== Telomere uncapping at 37 °C versus 32 °C in control mouse TRF2ts fibroblasts ==

These mouse embryonic fibroblasts lack p53 and endogenous TRF2 but carry a temperature-sensitive TRF2 that protects telomeres at 32 °C and is inactivated at higher temperatures. Cells with a control shRNA were shifted to 37 °C for 3 h to uncap telomeres and were compared with cells kept at 32 °C. Uncapped telomeres are recognised as DNA breaks and joined by non-homologous end-joining.

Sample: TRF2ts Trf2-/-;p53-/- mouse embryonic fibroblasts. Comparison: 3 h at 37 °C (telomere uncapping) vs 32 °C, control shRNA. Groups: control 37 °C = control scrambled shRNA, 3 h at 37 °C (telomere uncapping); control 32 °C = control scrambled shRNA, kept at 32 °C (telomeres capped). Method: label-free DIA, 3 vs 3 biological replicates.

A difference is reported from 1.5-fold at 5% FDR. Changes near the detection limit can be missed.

Of 5533 proteins compared, 2 were higher and 1 lower in “control 37 °C” than in “control 32 °C”.

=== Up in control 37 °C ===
Hspa1b/Hspa1a (Heat shock 70 kDa protein 1B): 1.9×; Hspa1l (Heat shock 70 kDa protein 1-like): 1.9×.

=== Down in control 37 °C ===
Prl2c2 (Prolactin-2C2): 1.6×.

The HSP70 chaperones rise, while the proliferin-type protein prolactin-2C2 falls. Since the cells were moved from 32 °C to 37 °C, the heat-shock chaperone rise may partly reflect the temperature change itself and not telomere deprotection.